# cela1.3 (pancreatic elastase), Danio rerio

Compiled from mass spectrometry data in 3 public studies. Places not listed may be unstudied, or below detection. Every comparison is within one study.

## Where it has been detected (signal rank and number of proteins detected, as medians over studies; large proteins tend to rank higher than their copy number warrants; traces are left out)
  gastrointestinal tract [no. 140 of 1700 (1 study)]
  gut [no. 330 of 480 (1 study)]
  sperm [no. 2200 of 4700 (1 study)]